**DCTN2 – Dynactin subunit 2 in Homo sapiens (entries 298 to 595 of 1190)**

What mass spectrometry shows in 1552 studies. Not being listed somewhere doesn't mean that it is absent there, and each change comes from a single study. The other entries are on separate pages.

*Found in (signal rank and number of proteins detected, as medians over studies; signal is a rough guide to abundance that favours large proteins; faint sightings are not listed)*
- bile duct | no. 670 of 4600 (1 study)
- SQ20B cells | no. 560 of 3200 (1 study)
- urinary bladder | no. 660 of 4600 (1 study)
- SK-N-SH cells | no. 570 of 3300 (1 study)
- HT-1080 cells | no. 700 of 5000 (5 studies, 560 to 1100)
- UT-7 cells | no. 750 of 5900 (1 study)
- LX-2 cells | no. 840 of 7300 (2 studies, 740 to 950)
- SK-N-SH cells (Homo sapiens with West Nile virus) | no. 560 of 3200 (1 study)
- HCC1937 cells | no. 630 of 4100 (1 study)
- pancreatic stellate cells | no. 510 of 2600 (2 studies)
- SW480 and SW620 cells | no. 600 of 3700 (1 study)
- HSMM-C3 cells | no. 640 of 4100 (1 study)
- glomerulus | no. 430 of 1800 (5 studies, 360 to 610)
- HMC3 cells | no. 900 of 8100 (2 studies, 380 to 1400)
- EGI-1 cells | no. 760 of 5800 (1 study)
- Caki-1 cells | no. 580 of 3400 (1 study)
- SK-N-BE(2) cells (Homo sapiens with Human alphaherpesvirus 3) | no. 750 of 5600 (1 study)
- RKO cells | no. 750 of 5600 (8 studies, middle half 540 to 1100)
- AMO-1 cells | no. 640 of 3900 (2 studies, 600 to 680)
- PC-3 cells | no. 810 of 6400 (9 studies, middle half 750 to 1000)
- ovarian tumor | no. 870 of 7300 (3 studies, 860 to 1000)
- SK-MEL-2 cells | no. 820 of 6600 (1 study)
- monocyte-derived mature dendritic cells (Homo sapiens with Human alphaherpesvirus 2) | no. 630 of 3900 (1 study)
- SUM159PT cells | no. 760 of 5600 (6 studies, 490 to 1200)
- mature monocyte-derived dendritic cells (Homo sapiens with human herpesvirus 2) | no. 630 of 3800 (1 study)
- Huh7 cells | no. 850 of 6900 (13 studies, middle half 570 to 1100)
- granulosa cells | no. 650 of 4000 (4 studies, 560 to 700)
- RMG-1 cells | no. 520 of 2500 (1 study)
- inner foreskin | no. 250 of 580 (1 study)
- SW1990 cells | no. 860 of 7000 (1 study)
- HMEC-1 cells | no. 590 of 3300 (1 study)
- colorectal cancer organoids | no. 810 of 6200 (3 studies, 740 to 1100)
- jejunal mucosa | no. 830 of 6400 (1 study)
- breast cell lines | no. 500 of 2300 (1 study)
- dentate gyrus | no. 720 of 4900 (1 study)
- gingival crevicular fluid (Homo sapiens with microbial community) | no. 510 of 2500 (1 study)
- LS180 cells | no. 1100 of 11000 (1 study)
- retinal pigment epithelium | no. 880 of 7100 (1 study)
- NCI-H23 cells | no. 770 of 5400 (2 studies, 700 to 830)
- pancreatic tumor stroma | no. 460 of 1900 (1 study)
- astrocytes (Homo sapiens with Human immunodeficiency virus 1 with Severe acute respiratory syndrome coronavirus 2) | no. 780 of 5600 (1 study)
- craniopharyngioma | no. 630 of 3600 (1 study)
- SK-MEL-147 cells | no. 930 of 8000 (1 study)
- UPMM2 cells | no. 570 of 3000 (1 study)
- UPMM3 cells | no. 600 of 3200 (1 study)
- Expi293F cells | no. 610 of 3400 (1 study)
- LP-1 cells | no. 950 of 8100 (1 study)
- RD cells | no. 920 of 7700 (2 studies, 870 to 980)
- A549-ACE2 cells (Homo sapiens with Severe acute respiratory syndrome coronavirus 2) | no. 790 of 5700 (3 studies, 680 to 1400)
- interventricular septum | no. 780 of 5400 (1 study)
- HEK293 cells | no. 770 of 5300 (54 studies, middle half 520 to 1100)
- bone marrow reticulocytes | no. 440 of 1700 (1 study)
- osteoblasts | no. 890 of 7100 (1 study)
- 293T cells | no. 780 of 5400 (2 studies, 740 to 820)
- stem cell-derived cerebral organoids | no. 800 of 5600 (1 study)
- K562 cells | no. 820 of 5900 (24 studies, middle half 760 to 1100)
- A375 cells | no. 810 of 5800 (15 studies, middle half 690 to 1000)
- monocyte-derived mature dendritic cells (Homo sapiens with Human alphaherpesvirus 1) | no. 670 of 3900 (1 study)
- H9 embryonic stem cells | no. 730 of 4600 (1 study)
- SW1710 cells | no. 540 of 2500 (1 study)
- Mono-Mac-6 cells | no. 840 of 6000 (1 study)
- pancreatic tumor epithelium | no. 610 of 3200 (1 study)
- metastatic tumor | no. 490 of 2100 (1 study)
- A549 cells (Homo sapiens with Influenza A virus) | no. 910 of 7100 (4 studies, 730 to 1400)
- Caco-2 cells (Homo sapiens with Severe acute respiratory syndrome coronavirus 2) | no. 770 of 5100 (4 studies, 630 to 1100)
- bronchoalveolar lavage fluid (Homo sapiens with Severe acute respiratory syndrome coronavirus 2) | no. 290 of 720 (1 study)
- A549-ACE2 cells | no. 820 of 5700 (3 studies, 700 to 1500)
- A549 cells | no. 850 of 6200 (30 studies, middle half 700 to 1000)
- epidermal keratinocytes | no. 550 of 2600 (2 studies, 420 to 680)
- carotid artery | no. 500 of 2200 (1 study)
- prefrontal cortex | no. 440 of 1600 (3 studies, 420 to 450)
- pericytes | no. 880 of 6500 (1 study)
- A549 cells (Homo sapiens with Influenza B virus) | no. 790 of 5300 (1 study)
- MRC-5 cells | no. 650 of 3500 (3 studies, 580 to 700)
- SET-2 cells | no. 840 of 5900 (1 study)
- HEL92.1.7 cells | no. 830 of 5800 (1 study)
- myotubes | no. 550 of 2500 (3 studies, 320 to 660)
- cerebral thrombus | no. 250 of 530 (1 study)
- enteroids | no. 870 of 6300 (1 study)
- Caki-2 cells | no. 500 of 2100 (2 studies, 480 to 520)
- SK-BR-3 cells | no. 820 of 5600 (3 studies, 600 to 1500)
- cultured cancer cells | no. 1000 of 8300 (1 study)
- lymphoblastoid cells | no. 660 of 3600 (2 studies, 590 to 740)
- aortic valve | no. 680 of 3800 (1 study)
- memory T cells | no. 820 of 5500 (1 study)
- liver spheroids | no. 850 of 5900 (1 study)
- lens | no. 350 of 980 (1 study)
- endometrium | no. 700 of 4000 (1 study)
- alveolar type 2 epithelial cells | no. 560 of 2600 (1 study)
- SU-DIPGXIII cells | no. 570 of 2600 (1 study)
- Ramos cells | no. 750 of 4500 (5 studies, 310 to 1300)
- coronary artery | no. 330 of 880 (1 study)
- CD4+CCR6+ T cells | no. 790 of 5000 (1 study)
- fibroblasts | no. 850 of 5700 (6 studies, 390 to 1100)
- UM-UC-3 cells | no. 720 of 4100 (2 studies, 590 to 860)
- HK-2 cells | no. 760 of 4600 (2 studies, 390 to 1100)
- ocular surface | no. 450 of 1600 (1 study)
- umbilical vein endothelial cells | no. 720 of 4100 (6 studies, 470 to 1100)
- urothelial tumor cells | no. 690 of 3700 (1 study)
- neuroblastoma cells | no. 450 of 1600 (3 studies, 330 to 570)
- MCF10A cells | no. 760 of 4500 (10 studies, middle half 680 to 1300)
- HFFF-TERT fibroblasts | no. 940 of 6900 (2 studies, 650 to 1200)
- foreskin fibroblasts | no. 620 of 3000 (3 studies, 530 to 1200)
- SCC13 cells | no. 750 of 4400 (1 study)
- breast tumor | no. 690 of 3700 (8 studies, middle half 630 to 900)
- H4 neuroglioma cells | no. 670 of 3500 (1 study)
- MelJuSo cells | no. 810 of 5000 (2 studies, 800 to 820)
- cerebellar cortex | no. 380 of 1100 (2 studies, 380 to 390)
- NCI-H1975 cells | no. 840 of 5500 (2 studies, 640 to 1000)
- Huh7 cells (Homo sapiens with MERS coronavirus) | no. 940 of 6900 (1 study)
- H4 cells | no. 820 of 5100 (1 study)
- jejunal enteroids | no. 940 of 6700 (1 study)
- neural stem cell spheroids | no. 590 of 2600 (1 study)
- ML-2 cells | no. 880 of 5800 (1 study)
- tear fluid and conjunctival cells | no. 380 of 1100 (1 study)
- blood neutrophils | no. 720 of 3800 (9 studies, middle half 630 to 980)
- spleen | no. 660 of 3200 (1 study)
- tumor pericytes | no. 870 of 5600 (1 study)
- VCaP cells | no. 920 of 6300 (2 studies, 410 to 1400)
- HFFF-TERT fibroblasts (Homo sapiens with Vaccinia virus) | no. 970 of 6900 (2 studies, 680 to 1300)
- jejunal enterocytes | no. 910 of 6200 (1 study)
- Huh7 cells (Homo sapiens with Severe acute respiratory syndrome coronavirus 2) | no. 890 of 5900 (2 studies, 640 to 1100)
- LGG275 astrocytoma cells | no. 850 of 5300 (1 study)
- peripheral blood leukemia cells | no. 870 of 5600 (3 studies, 850 to 930)
- patient-derived glioblastoma cells | no. 740 of 4100 (1 study)
- HCT-15 cells | no. 890 of 5900 (2 studies, 220 to 1600)
- MDA-MB-231 cells | no. 750 of 4100 (40 studies, middle half 600 to 1000)
- SD-1 cells | no. 880 of 5700 (1 study)
- SW620 cells | no. 940 of 6500 (5 studies, 720 to 1900)
- NCI-H1650 cells | no. 680 of 3300 (1 study)
- A549-ACE2 cells (Homo sapiens with Severe acute respiratory syndrome-related coronavirus) | no. 880 of 5700 (1 study)
- bone marrow stromal cells | no. 620 of 2800 (2 studies, 510 to 740)
- SNU-423 cells | no. 960 of 6600 (1 study)
- A549 cells (Homo sapiens with Severe acute respiratory syndrome coronavirus 2) | no. 750 of 4100 (4 studies, 400 to 850)
- gingiva | no. 450 of 1400 (1 study)
- naive T cells | no. 870 of 5400 (1 study)
- RT-112 cells | no. 600 of 2600 (1 study)
- KCNR cells | no. 1100 of 8700 (1 study)
- MFM223 and MDA-MB-231 cells | no. 990 of 6900 (1 study)
- SIG-M5 cells | no. 910 of 5800 (1 study)
- NCI-H929 cells | no. 1100 of 8500 (1 study)
- A375R cells | no. 900 of 5600 (1 study)
- brown adipocytes | no. 660 of 3100 (1 study)
- colon | no. 790 of 4300 (8 studies, middle half 750 to 980)
- trophoblast stem cells | no. 860 of 5200 (2 studies, 660 to 1100)
- iPSC-derived cardiomyocytes | no. 810 of 4600 (8 studies, middle half 530 to 1000)
- keratinocytes | no. 770 of 4100 (6 studies, 620 to 1100)
- menstrual blood-derived mesenchymal stem cells | no. 430 of 1300 (1 study)
- brain parenchyma | no. 290 of 570 (1 study)
- induced regulatory T cells | no. 710 of 3500 (1 study)
- placental villi | no. 680 of 3200 (1 study)
- OMM2.5 cells | no. 700 of 3400 (1 study)
- MDA-MB-468 cells | no. 900 of 5600 (5 studies, 680 to 990)
- LOUCY cells | no. 730 of 3600 (1 study)
- NCI-H660 cells | no. 1200 of 9500 (1 study)
- skin | no. 650 of 2900 (13 studies, middle half 540 to 950)
- NT2 cells | no. 950 of 6100 (2 studies, 410 to 1500)
- HBEC3-KT cells | no. 820 of 4600 (1 study)
- BT-20 cells | no. 940 of 6000 (2 studies, 700 to 1200)
- peripheral blood AML blasts | no. 900 of 5500 (1 study)
- epiretinal membrane | no. 410 of 1200 (1 study)
- PANC-1 and stellate cell co-culture | no. 570 of 2200 (1 study)
- U937 cells | no. 890 of 5400 (6 studies, 610 to 1100)
- SW1463 cells | no. 1100 of 8600 (1 study)
- placental villi (Homo sapiens with Zika virus) | no. 690 of 3200 (1 study)
- red blood cells | no. 310 of 650 (6 studies, 200 to 440)
- intestinal organoid monolayers (Homo sapiens with microbial community) | no. 970 of 6300 (1 study)
- iPSC-derived cortical neurons | no. 900 of 5500 (2 studies, 520 to 1300)
- SeAx cells | no. 720 of 3500 (1 study)
- BT-474 cells | no. 940 of 5800 (4 studies, 710 to 1700)
- nasal epithelium ALI culture | no. 810 of 4300 (1 study)
- PeTa cells | no. 750 of 3700 (1 study)
- HMy2.C1R cells | no. 1100 of 7700 (1 study)
- melanoma | no. 1100 of 7300 (3 studies, 520 to 1300)
- lung tumor | no. 850 of 4700 (5 studies, 590 to 1000)
- LUHMES cells | no. 850 of 4700 (2 studies, 740 to 970)
- mural thrombus | no. 520 of 1700 (1 study)
- MCF-7 cells | no. 810 of 4200 (36 studies, middle half 650 to 1200)
- induced pluripotent stem cells | no. 1000 of 7000 (20 studies, middle half 870 to 1300)
- colon mucosa | no. 760 of 3700 (4 studies, 460 to 880)
- ovarian carcinoma | no. 830 of 4400 (1 study)
- iPSC-derived retinal pigment epithelium | no. 1100 of 7600 (1 study)
- 786-O cells | no. 540 of 1900 (2 studies, 520 to 570)
- MKL-1 cells (Homo sapiens with Merkel cell polyomavirus) | no. 780 of 3900 (1 study)
- H226 cells | no. 700 of 3100 (1 study)
- KMS-34 cells | no. 860 of 4700 (1 study)
- visceral adipose tissue | no. 600 of 2300 (3 studies, 510 to 610)
- PNT1A cells | no. 920 of 5300 (1 study)
- endometrial stromal cells | no. 450 of 1300 (1 study)
- nasal epithelium ALI culture (Homo sapiens with Severe acute respiratory syndrome coronavirus 2) | no. 830 of 4300 (1 study)
- 22Rv1 cells | no. 900 of 5100 (9 studies, middle half 590 to 1100)
- melanoma tumor | no. 660 of 2700 (1 study)
- OCI-AML5 cells | no. 970 of 5900 (1 study)
- MM.1S cells | no. 950 of 5600 (8 studies, middle half 830 to 1000)
- Panc 10.05 cells | no. 930 of 5500 (1 study)
- WaGa cells (Homo sapiens with Merkel cell polyomavirus) | no. 820 of 4200 (1 study)
- Kasumi-1 cells | no. 850 of 4500 (3 studies, 680 to 870)
- naive pluripotent stem cells | no. 830 of 4300 (1 study)
- kidney cortex | no. 870 of 4600 (2 studies, 640 to 1100)
- JSQ-3 cells | no. 730 of 3300 (1 study)
- skeletal muscle fibers | no. 590 of 2200 (7 studies, 480 to 850)
- lung | no. 720 of 3200 (10 studies, middle half 610 to 970)
- pancreatic cancer cells | no. 1000 of 6300 (3 studies, 690 to 2500)
- MO3.13 cells | no. 570 of 2000 (3 studies, 270 to 600)
- Hep3B2.1-7 cells | no. 1000 of 6600 (1 study)
- HAP1 cells | no. 1100 of 7000 (12 studies, middle half 900 to 1300)
- PSN1 cells | no. 1200 of 8900 (1 study)
- DKFZ-BT40 cells | no. 970 of 5600 (1 study)
- pancreas | no. 770 of 3600 (6 studies, 240 to 960)
- AML cells | no. 980 of 5800 (4 studies, 920 to 1800)
- esophagus | no. 750 of 3400 (5 studies, 510 to 1000)
- stem cell-derived cardiomyocyte aggregates | no. 810 of 4000 (1 study)
- gastric cancer cell lines | no. 1100 of 7500 (1 study)
- iPSC-derived neurons | no. 1100 of 6800 (6 studies, 790 to 1600)
- medial ganglionic eminence | no. 360 of 760 (1 study)
- skull | no. 840 of 4200 (2 studies, 660 to 1000)
- SU.86.86 cells | no. 1200 of 7900 (1 study)
- bone marrow leukemic blasts | no. 600 of 2200 (1 study)
- anus | no. 660 of 2600 (1 study)
- NCM460 cells | no. 480 of 1300 (1 study)
- ovary | no. 780 of 3600 (2 studies, 730 to 840)
- SUIT-2.028 cells | no. 540 of 1700 (1 study)
- iPSC-derived midbrain progenitor cells | no. 1100 of 6700 (1 study)
- liver metastasis | no. 1100 of 7000 (1 study)
- adipocytes | no. 800 of 3700 (2 studies, 650 to 940)
- NP/inner annulus fibrosus | no. 410 of 990 (1 study)
- 143B cells | no. 880 of 4500 (1 study)
- EOL-1 cells | no. 1000 of 5900 (1 study)
- endometrial organoids | no. 420 of 1100 (1 study)
- OCI cells | no. 700 of 2900 (1 study)
- WPMY-1 cells | no. 730 of 3100 (1 study)
- thyroid gland | no. 830 of 4000 (3 studies, 720 to 1400)
- HFFF-TERT fibroblasts (Homo sapiens with Human betaherpesvirus 5) | no. 1100 of 7000 (2 studies, 960 to 1200)
- skeletal muscle organoids | no. 400 of 920 (1 study)
- ventricular zone | no. 670 of 2600 (1 study)
- circulating osteoprogenitor cells | no. 700 of 2900 (1 study)
- CD8+ CAR-T cells | no. 1100 of 6400 (1 study)
- RS4;11 cells | no. 1000 of 5800 (1 study)
- mammary epithelial and breast cancer cell lines | no. 870 of 4300 (1 study)
- KARPAS-45 cells | no. 770 of 3400 (1 study)
- MEG-01 cells | no. 1100 of 7300 (2 studies, 830 to 1400)
- skin-derived mast cells | no. 850 of 4100 (1 study)
- JJN-3 cells | no. 1200 of 8400 (1 study)
- SUP-T1 cells | no. 690 of 2700 (2 studies, 610 to 770)
- testicular peritubular cells | no. 670 of 2600 (2 studies, 510 to 830)
- glioblastoma stem cells | no. 780 of 3400 (1 study)
- OV81.2 cells | no. 1100 of 7200 (1 study)
- H292 cells | no. 550 of 1700 (1 study)
- RCC4 cells | no. 1100 of 6300 (1 study)
- cardiac organoids | no. 970 of 5200 (2 studies, 770 to 1200)
- OCI-Ly1 cells | no. 1200 of 7900 (1 study)
- AsPC-1 cells | no. 850 of 4000 (3 studies, 750 to 930)
- HCT116 cells | no. 960 of 5100 (34 studies, middle half 710 to 1200)
- ALL-SIL cells | no. 770 of 3300 (1 study)
- OCI-AML2 cells | no. 970 of 5200 (2 studies, 870 to 1100)
- NCI-H1568 cells | no. 1100 of 7200 (1 study)
- epidermis | no. 610 of 2100 (4 studies, 160 to 860)
- kidney | no. 760 of 3200 (7 studies, 370 to 880)
- striatum | no. 390 of 840 (1 study)
- CD4+ T cells | no. 980 of 5200 (4 studies, 530 to 2900)
- chronic lymphocytic leukemia cells | no. 840 of 3800 (3 studies, 820 to 860)
- HaCaT cells | no. 850 of 3900 (7 studies, 720 to 1500)
- soleus muscle | no. 930 of 4700 (2 studies, 580 to 1300)
- maternal-fetal contact region | no. 470 of 1200 (1 study)
- bone marrow mesenchymal stem cells | no. 860 of 4000 (3 studies, 420 to 880)
- patient-derived tumoroids | no. 1100 of 6600 (1 study)
- PL-21 cells | no. 1000 of 5700 (1 study)
- DKFZ-BT66 cells | no. 1000 of 5700 (1 study)
- T-ALL cells | no. 950 of 4800 (2 studies, 450 to 1400)
- skull bone marrow | no. 900 of 4300 (1 study)
- tonsil | no. 820 of 3600 (2 studies)
- NT2-D1 cells | no. 960 of 4800 (1 study)
- mammary gland | no. 420 of 950 (1 study)
- H1688 cells | no. 640 of 2200 (1 study)
- peripheral blood leukocytes | no. 880 of 4100 (1 study)
- urothelial tumoroids | no. 850 of 3800 (1 study)
- cardiac microtissue | no. 790 of 3300 (1 study)
- HPNE cells | no. 970 of 4900 (1 study)
- A431/CCKBR cells | no. 820 of 3500 (1 study)
- hepatic progenitor cells | no. 800 of 3400 (1 study)
- vertebra | no. 1000 of 5700 (1 study)
- DLD-1 cells | no. 860 of 3800 (9 studies, middle half 690 to 1300)
- BLM cells | no. 1200 of 7700 (1 study)
- dorsal subventricular zone | no. 390 of 770 (1 study)
- honeycomb cyst airway | no. 830 of 3500 (1 study)
- HPB-ALL cells | no. 790 of 3200 (1 study)
- LM3 cells | no. 1000 of 5300 (1 study)
- LS1034 cells | no. 1200 of 7900 (1 study)
- right atrial appendage | no. 880 of 3900 (1 study)
- HSB-2 cells | no. 810 of 3300 (1 study)
- adipose-derived stem cells | no. 780 of 3100 (1 study)
- thymus | no. 780 of 3100 (1 study)
- MM6 cells | no. 1100 of 5900 (1 study)
- hepatocyte-like cells | no. 810 of 3300 (1 study)
- ACH-3P cells | no. 720 of 2600 (1 study)
- SW48 cells | no. 820 of 3400 (1 study)
- HPAC cells | no. 700 of 2400 (3 studies, 600 to 840)
- muscle-tendon tissue | no. 780 of 3000 (1 study)